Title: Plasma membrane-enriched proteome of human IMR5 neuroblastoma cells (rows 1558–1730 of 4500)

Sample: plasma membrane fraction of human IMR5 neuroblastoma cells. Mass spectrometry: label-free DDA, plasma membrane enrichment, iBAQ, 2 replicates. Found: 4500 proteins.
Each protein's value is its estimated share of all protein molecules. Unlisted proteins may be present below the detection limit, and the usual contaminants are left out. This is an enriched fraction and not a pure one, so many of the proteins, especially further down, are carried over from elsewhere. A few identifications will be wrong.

26S proteasome non-ATPase regulatory subunit 11 (PSMD11) [O00231]: 62 ppm, annotated in: nucleus and cytoplasm; HCLS1-associated protein X-1 (HAX1) [O00165]: 62 ppm, annotated in: mitochondrion and endoplasmic reticulum; Glia maturation factor beta (GMFB) [P60983]: 61 ppm; Sodium-dependent neutral amino acid transporter B(0)AT2 (SLC6A15) [Q9H2J7]: 61 ppm, annotated in: membrane; Protein JTB (JTB) [O76095]: 61 ppm, annotated in: membrane and mitochondrion; dCTP pyrophosphatase 1 (DCTPP1) [Q9H773]: 61 ppm, annotated in: mitochondrion and nucleus; Uncharacterized protein KIAA2013 (KIAA2013) [Q8IYS2]: 61 ppm, annotated in: membrane; FACT complex subunit SPT16 (SUPT16H) [Q9Y5B9]: 61 ppm, annotated in: nucleus and chromosome; Tetraspanin-7 (TSPAN7) [P41732]: 61 ppm, annotated in: membrane; Mitochondrial amidoxime-reducing component 1 (MTARC1) [Q5VT66]: 61 ppm, annotated in: mitochondrion and membrane; Lysosomal alpha-glucosidase (GAA) [P10253]: 61 ppm, annotated in: lysosome; UDP-glucuronic acid decarboxylase 1 (UXS1) [Q8NBZ7]: 61 ppm, annotated in: Golgi; Solute carrier family 7 member 14 (SLC7A14) [Q8TBB6]: 61 ppm, annotated in: lysosome; Glycerol kinase (GK/GK3) [P32189]: 61 ppm, annotated in: mitochondrion and nucleus; Glycylpeptide N-tetradecanoyltransferase 1 (NMT1) [P30419]: 61 ppm, annotated in: cytoplasm and cytosol; Catenin delta-2 (CTNND2) [Q9UQB3]: 60 ppm, annotated in: nucleus and cell junction; Mitochondrial inner membrane protein OXA1L (OXA1L) [Q15070]: 60 ppm, annotated in: mitochondrion; Glycoprotein endo-alpha-1,2-mannosidase (MANEA) [Q5SRI9]: 60 ppm, annotated in: Golgi; WD repeat-containing protein 1 (WDR1) [O75083]: 60 ppm, annotated in: cytoplasm and cytoskeleton; Transmembrane protein 127 (TMEM127) [O75204]: 60 ppm, annotated in: cell membrane and cytoplasm; Solute carrier family 35 member F2 (SLC35F2) [Q8IXU6]: 60 ppm, annotated in: membrane; Eukaryotic translation initiation factor 5B (EIF5B) [O60841]: 60 ppm, annotated in: cytoplasm.
CD276 antigen (CD276) [Q5ZPR3]: 60 ppm, annotated in: membrane; Protein O-glucosyltransferase 2 (POGLUT2) [Q6UW63]: 60 ppm, annotated in: endoplasmic reticulum; Metal transporter CNNM4 (CNNM4) [Q6P4Q7]: 60 ppm, annotated in: cell membrane; 2-oxoglutarate and iron-dependent oxygenase domain-containing protein 3 (OGFOD3) [Q6PK18]: 60 ppm, annotated in: membrane; Transmembrane and ubiquitin-like domain-containing protein 2 (TMUB2) [Q71RG4]: 60 ppm, annotated in: membrane; Ras-related protein Rab-39A (RAB39A) [Q14964]: 60 ppm, annotated in: cell membrane and cytoplasmic vesicle; Serine/threonine-protein kinase 11-interacting protein (STK11IP) [Q8N1F8]: 60 ppm, annotated in: cytoplasm; Gamma-secretase subunit PEN-2 (PSENEN) [Q9NZ42]: 60 ppm, annotated in: endoplasmic reticulum and Golgi; Sequestosome-1 (SQSTM1) [Q13501]: 60 ppm, annotated in: cytoplasmic vesicle and autophagosome; Putative hydrolase DDAH2 (DDAH2) [O95865]: 60 ppm, annotated in: cytoplasm and mitochondrion; 1-acyl-sn-glycerol-3-phosphate acyltransferase epsilon (AGPAT5) [Q9NUQ2]: 60 ppm, annotated in: endoplasmic reticulum and nucleus; NPC intracellular cholesterol transporter 1 (NPC1) [O15118]: 59 ppm, annotated in: late endosome membrane and lysosome; Phosphatidate cytidylyltransferase, mitochondrial (TAMM41) [Q96BW9]: 59 ppm, annotated in: mitochondrion; Carnitine O-palmitoyltransferase 1, liver isoform (CPT1A) [P50416]: 59 ppm, annotated in: mitochondrion; Butyrophilin subfamily 2 member A1 (BTN2A1) [Q7KYR7]: 59 ppm, annotated in: membrane; Actin-related protein 2/3 complex subunit 1A (ARPC1A) [Q92747]: 59 ppm, annotated in: cytoplasm and cytoskeleton; Phosphatidylinositol transfer protein beta isoform (PITPNB) [P48739]: 59 ppm, annotated in: Golgi and endoplasmic reticulum; Divergent protein kinase domain 2A (DIPK2A) [Q8NDZ4]: 59 ppm, annotated in: cytoplasmic vesicle and copi-coated vesicle; Putative ribosomal protein eL39-like 5 (RPL39P5/RPL39) [Q59GN2]: 59 ppm; Transmembrane protein 181 (TMEM181) [Q9P2C4]: 59 ppm, annotated in: membrane; Ras-related protein Rab-9B (RAB9B) [Q9NP90]: 59 ppm, annotated in: cell membrane and cytoplasmic vesicle; 26S proteasome non-ATPase regulatory subunit 2 (PSMD2) [Q13200]: 59 ppm.
Ras-related protein Rab-31 (RAB31) [Q13636]: 59 ppm, annotated in: Golgi and early endosome; Protein GOLM2 (GOLM2) [Q6P4E1]: 59 ppm, annotated in: membrane; Nucleolar and coiled-body phosphoprotein 1 (NOLC1) [Q14978]: 59 ppm, annotated in: nucleus and nucleolus; Dedicator of cytokinesis protein 7 (DOCK7) [Q96N67]: 59 ppm, annotated in: cell projection and axon; Polypeptide N-acetylgalactosaminyltransferase 6 (GALNT6) [Q8NCL4]: 58 ppm, annotated in: Golgi; ADP-ribosylation factor-like protein 3 (ARL3) [P36405]: 58 ppm, annotated in: Golgi and cytoplasm; Leucine-rich repeat and calponin homology domain-containing protein 4 (LRCH4) [O75427]: 58 ppm, annotated in: cell membrane; RELT-like protein 1 (RELL1) [Q8IUW5]: 58 ppm, annotated in: cell membrane; 26S proteasome non-ATPase regulatory subunit 13 (PSMD13) [Q9UNM6]: 58 ppm; Cytoskeleton-associated protein 5 (CKAP5) [Q14008]: 58 ppm, annotated in: cytoplasm and cytoskeleton; Transmembrane protein 209 (TMEM209) [Q96SK2]: 58 ppm, annotated in: membrane and nucleus; Sodium/hydrogen exchanger 1 (SLC9A1) [P19634]: 58 ppm, annotated in: cell membrane and basolateral cell membrane; RNA transcription, translation and transport factor protein (RTRAF) [Q9Y224]: 58 ppm, annotated in: nucleus and cytoplasm; DnaJ homolog subfamily C member 10 (DNAJC10) [Q8IXB1]: 57 ppm, annotated in: endoplasmic reticulum; D-aminoacyl-tRNA deacylase 1 (DTD1) [Q8TEA8]: 57 ppm, annotated in: nucleus and cytoplasm; Dermatan-sulfate epimerase (DSE) [Q9UL01]: 57 ppm, annotated in: endoplasmic reticulum and Golgi; Uncharacterized protein C1orf21 (C1orf21) [Q9H246]: 57 ppm; Renin receptor (ATP6AP2) [O75787]: 57 ppm, annotated in: endoplasmic reticulum and lysosome; V-type proton ATPase subunit S1 (ATP6AP1) [Q15904]: 57 ppm, annotated in: endoplasmic reticulum and cytoplasmic vesicle; Cytosolic non-specific dipeptidase (CNDP2) [Q96KP4]: 57 ppm, annotated in: cytoplasm; Puromycin-sensitive aminopeptidase (NPEPPS) [P55786]: 57 ppm, annotated in: cytoplasm and cytosol; Fumarate hydratase, mitochondrial (FH) [P07954]: 57 ppm, annotated in: mitochondrion and cytoplasm.
CB1 cannabinoid receptor-interacting protein 1 (CNRIP1) [Q96F85]: 57 ppm; Long-chain fatty acid transport protein 4 (SLC27A4) [Q6P1M0]: 56 ppm, annotated in: endoplasmic reticulum; RUS family member 1 (RUSF1) [Q96GQ5]: 56 ppm, annotated in: membrane; c-Myc-binding protein (MYCBP) [Q99417]: 56 ppm, annotated in: cytoplasm and nucleus; AP-1 complex subunit sigma-1A (AP1S1) [P61966]: 56 ppm, annotated in: Golgi and cytoplasmic vesicle membrane; Contactin-associated protein 1 (CNTNAP1) [P78357]: 56 ppm, annotated in: membrane and cell junction; Palmitoyltransferase ZDHHC3 (ZDHHC3) [Q9NYG2]: 56 ppm, annotated in: Golgi; Microtubule-associated protein 1 light chain 3 beta (MAP1LC3B/MAP1LC3B2) [Q9GZQ8]: 56 ppm, annotated in: cytoplasmic vesicle and autophagosome membrane; Nuclear RNA export factor 1 (NXF1) [Q9UBU9]: 56 ppm, annotated in: nucleus and nucleoplasm; Xyloside xylosyltransferase 1 (XXYLT1) [Q8NBI6]: 56 ppm, annotated in: endoplasmic reticulum; Scavenger receptor class B member 1 (SCARB1) [Q8WTV0]: 56 ppm, annotated in: cell membrane and membrane; Ras-related protein Rab-12 (RAB12) [Q6IQ22]: 56 ppm, annotated in: recycling endosome membrane and lysosome; Importin subunit alpha-4 (KPNA3) [O00505]: 56 ppm, annotated in: cytoplasm and nucleus; UPF0606 protein KIAA1549 (KIAA1549) [Q9HCM3]: 56 ppm, annotated in: membrane and cell projection; Clathrin light chain A (CLTA) [P09496]: 56 ppm, annotated in: cytoplasmic vesicle membrane and membrane; Translation initiation factor eIF2B subunit alpha (EIF2B1) [Q14232]: 56 ppm, annotated in: cytoplasm and cytosol; Sorcin (SRI) [P30626]: 55 ppm, annotated in: cytoplasm and sarcoplasmic reticulum membrane; Valine--tRNA ligase (VARS1) [P26640]: 55 ppm; Claudin domain-containing protein 1 (CLDND1) [Q9NY35]: 55 ppm, annotated in: cell junction and tight junction; Thiamine transporter 2 (SLC19A3) [Q9BZV2]: 55 ppm, annotated in: membrane; Kinesin-like protein KIF21A (KIF21A) [Q7Z4S6]: 55 ppm, annotated in: cytoplasm and cytoskeleton; GDP-fucose protein O-fucosyltransferase 1 (POFUT1) [Q9H488]: 55 ppm, annotated in: endoplasmic reticulum.
Serine/threonine-protein phosphatase PP1-beta catalytic subunit (PPP1CB) [P62140]: 55 ppm, annotated in: cytoplasm and nucleus; Ras-related protein Rab-6B (RAB6B) [Q9NRW1]: 55 ppm, annotated in: Golgi and endoplasmic reticulum; Nucleotide sugar transporter SLC35B4 (SLC35B4) [Q969S0]: 55 ppm, annotated in: endoplasmic reticulum; Netrin receptor UNC5C (UNC5C) [O95185]: 55 ppm, annotated in: cell membrane and cell surface; Large ribosomal subunit protein uL16m (MRPL16) [Q9NX20]: 55 ppm, annotated in: mitochondrion; ATP-dependent RNA helicase DHX15 (DHX15) [O43143]: 55 ppm, annotated in: nucleus and nucleolus; GPI-anchor transamidase component PIGT (PIGT) [Q969N2]: 55 ppm, annotated in: endoplasmic reticulum; Phospholipid phosphatase-related protein type 1 (PLPPR1) [Q8TBJ4]: 54 ppm, annotated in: cell membrane and cell projection; Gamma-aminobutyric acid receptor-associated protein (GABARAP/GABARAPL1) [O95166]: 54 ppm, annotated in: cytoplasmic vesicle and autophagosome membrane; FUN14 domain-containing protein 2 (FUNDC2) [Q9BWH2]: 54 ppm, annotated in: mitochondrion and nucleus; D-glucuronyl C5-epimerase (GLCE) [O94923]: 54 ppm, annotated in: Golgi; Sodium/potassium-transporting ATPase subunit beta-1-interacting protein 1 (NKAIN1) [Q4KMZ8]: 54 ppm, annotated in: cell membrane; Heat shock 70 kDa protein 13 (HSPA13) [P48723]: 54 ppm, annotated in: microsome and endoplasmic reticulum; Guanidinoacetate N-methyltransferase (GAMT) [Q14353]: 54 ppm; Isocitrate dehydrogenase [NADP] cytoplasmic (IDH1) [O75874]: 54 ppm, annotated in: cytoplasm and cytosol; Dynactin subunit 1 (DCTN1) [Q14203]: 54 ppm, annotated in: cytoplasm and cytoskeleton; Protein phosphatase 3 catalytic subunit alpha (PPP3CA) [Q08209]: 54 ppm, annotated in: cytoplasm and cell membrane; Dynamin-1-like protein (DNM1L) [O00429]: 54 ppm, annotated in: cytoplasm and cytosol; Luc7-like protein 3 (LUC7L3) [O95232]: 54 ppm, annotated in: nucleus; Glutathione S-transferase Mu 3 (GSTM3) [P21266]: 53 ppm, annotated in: cytoplasm; ELAV-like protein 1 (ELAVL1) [Q15717]: 53 ppm, annotated in: cytoplasm and nucleus; Eukaryotic peptide chain release factor GTP-binding subunit ERF3A (GSPT1) [P15170]: 53 ppm.
DnaJ homolog subfamily C member 3 (DNAJC3) [Q13217]: 53 ppm, annotated in: endoplasmic reticulum; Small integral membrane protein 8 (SMIM8) [Q96KF7]: 53 ppm, annotated in: membrane; CYFIP-related Rac1 interactor B (CYRIB) [Q9NUQ9]: 53 ppm, annotated in: membrane and mitochondrion; Phospholipid-transporting ATPase IH (ATP11A) [P98196]: 53 ppm, annotated in: cell membrane and early endosome; Large proline-rich protein BAG6 (BAG6) [P46379]: 53 ppm, annotated in: cytoplasm and cytosol; Hippocampus abundant transcript 1 protein (MFSD14A) [Q96MC6]: 53 ppm, annotated in: membrane; Protein FAM171A2 (FAM171A2) [A8MVW0]: 53 ppm, annotated in: membrane; Surfeit locus protein 1 (SURF1) [Q15526]: 52 ppm, annotated in: mitochondrion; Coiled-coil domain-containing protein 134 (CCDC134) [Q9H6E4]: 52 ppm, annotated in: endoplasmic reticulum and secreted; Alpha-1,3/1,6-mannosyltransferase ALG2 (ALG2) [Q9H553]: 52 ppm, annotated in: endoplasmic reticulum; Ribosomal protein eL42-like (RPL36AL) [Q969Q0]: 52 ppm, annotated in: cytoplasm; Citrate synthase, mitochondrial (CS) [O75390]: 52 ppm, annotated in: mitochondrion; Divergent protein kinase domain 1A (DIPK1A) [Q5T7M9]: 52 ppm, annotated in: endoplasmic reticulum; Thioredoxin reductase 1, cytoplasmic (TXNRD1) [Q16881]: 52 ppm, annotated in: cytoplasm and nucleus; Phosphoinositide-3-kinase-interacting protein 1 (PIK3IP1) [Q96FE7]: 52 ppm, annotated in: cell membrane; Metaxin-3 (MTX3) [Q5HYI7]: 52 ppm, annotated in: mitochondrion; AP-1 complex subunit gamma-1 (AP1G1) [O43747]: 52 ppm, annotated in: Golgi and cytoplasmic vesicle; Solute carrier family 35 member B1 (SLC35B1) [P78383]: 52 ppm, annotated in: endoplasmic reticulum; H(+)/Cl(-) exchange transporter 6 (CLCN6) [P51797]: 51 ppm, annotated in: late endosome membrane; Autophagy-related protein 9A (ATG9A) [Q7Z3C6]: 51 ppm, annotated in: preautophagosomal structure membrane and cytoplasmic vesicle; Importin subunit alpha-3 (KPNA4) [O00629]: 51 ppm, annotated in: cytoplasm and nucleus; Drebrin-like protein (DBNL) [Q9UJU6]: 51 ppm, annotated in: cytoplasm and cytoskeleton.
Ubiquinol-cytochrome c reductase complex assembly factor 2 (UQCC2) [Q9BRT2]: 51 ppm, annotated in: mitochondrion; Nicotinate-nucleotide pyrophosphorylase [carboxylating] (QPRT) [Q15274]: 51 ppm; Serine hydroxymethyltransferase, mitochondrial (SHMT2) [P34897]: 51 ppm, annotated in: mitochondrion and cytoplasm; Nucleoporin SEH1 (SEH1L) [Q96EE3]: 51 ppm, annotated in: chromosome and centromere; Myeloid-derived growth factor (MYDGF) [Q969H8]: 51 ppm, annotated in: secreted and endoplasmic reticulum; Putative heat shock protein HSP 90-beta 4 (HSP90AB4P) [Q58FF6]: 51 ppm, annotated in: cytoplasm; Squalene monooxygenase (SQLE) [Q14534]: 51 ppm, annotated in: microsome membrane and endoplasmic reticulum; Heterogeneous nuclear ribonucleoprotein A/B (HNRNPAB) [Q99729]: 51 ppm, annotated in: nucleus and cytoplasm; Small acidic protein (SMAP) [O00193]: 51 ppm; Integrin alpha-2 (ITGA2) [P17301]: 51 ppm, annotated in: membrane; Proton-coupled zinc antiporter SLC30A5 (SLC30A5) [Q8TAD4]: 51 ppm, annotated in: Golgi and cytoplasmic vesicle; Sodium-dependent phosphate transporter 2 (SLC20A2) [Q08357]: 50 ppm, annotated in: cell membrane and apical cell membrane; NSFL1 cofactor p47 (NSFL1C) [Q9UNZ2]: 50 ppm, annotated in: nucleus and Golgi; Small ubiquitin-related modifier 1 (SUMO1) [P63165]: 50 ppm, annotated in: nucleus and cytoplasm; Enoyl-CoA hydratase, mitochondrial (ECHS1) [P30084]: 50 ppm, annotated in: mitochondrion; Syntaxin-binding protein 4 (STXBP4) [Q6ZWJ1]: 50 ppm, annotated in: cytoplasm; Eukaryotic translation initiation factor 3 subunit J (EIF3J) [O75822]: 50 ppm, annotated in: cytoplasm; UV excision repair protein RAD23 homolog B (RAD23B) [P54727]: 50 ppm, annotated in: nucleus and cytoplasm; Derlin-1 (DERL1) [Q9BUN8]: 50 ppm, annotated in: endoplasmic reticulum; High mobility group protein HMG-I/HMG-Y (HMGA1) [P17096]: 50 ppm, annotated in: nucleus and chromosome; Large ribosomal subunit protein mL50 (MRPL50) [Q8N5N7]: 50 ppm, annotated in: mitochondrion; Ras-related protein Rab-32 (RAB32) [Q13637]: 50 ppm, annotated in: mitochondrion and cytoplasmic vesicle.
Glutathione S-transferase LANCL1 (LANCL1) [O43813]: 49 ppm, annotated in: cytoplasm and cell membrane; Putative lipid scramblase CLPTM1 (CLPTM1) [O96005]: 49 ppm, annotated in: membrane; Electron transfer flavoprotein-ubiquinone oxidoreductase, mitochondrial (ETFDH) [Q16134]: 49 ppm, annotated in: mitochondrion; Protein cholesin (CHLSN) [Q9BRJ6]: 49 ppm, annotated in: secreted; Transmembrane protein 237 (TMEM237) [Q96Q45]: 49 ppm, annotated in: membrane and cell projection; Mitochondrial cardiolipin hydrolase (PLD6) [Q8N2A8]: 49 ppm, annotated in: mitochondrion and Golgi; MOB kinase activator 1A (MOB1A/MOB1B) [Q9H8S9]: 49 ppm; Metal transporter CNNM3 (CNNM3) [Q8NE01]: 49 ppm, annotated in: cell membrane; PHD finger-like domain-containing protein 5A (PHF5A) [Q7RTV0]: 49 ppm, annotated in: nucleus; Large ribosomal subunit protein mL44 (MRPL44) [Q9H9J2]: 49 ppm, annotated in: mitochondrion; Cytosolic iron-sulfur assembly component 2B (CIAO2B) [Q9Y3D0]: 49 ppm, annotated in: nucleus and cytoplasm; Calcium uniporter protein, mitochondrial (MCU) [Q8NE86]: 48 ppm, annotated in: mitochondrion; Zinc transporter ZIP3 (SLC39A3) [Q9BRY0]: 48 ppm, annotated in: cell membrane and apical cell membrane; Dual specificity mitogen-activated protein kinase kinase 2 (MAP2K2) [P36507]: 48 ppm, annotated in: cytoplasm and membrane; Diacylglycerol O-acyltransferase 1 (DGAT1) [O75907]: 48 ppm, annotated in: endoplasmic reticulum; Volume-regulated anion channel subunit LRRC8D (LRRC8D) [Q7L1W4]: 48 ppm, annotated in: cell membrane and endoplasmic reticulum; Coatomer subunit epsilon (COPE) [O14579]: 48 ppm, annotated in: cytoplasm and Golgi; Protein FAM219A (FAM219A) [Q8IW50]: 48 ppm; Protein C10 (C12orf57) [Q99622]: 48 ppm, annotated in: cytoplasm.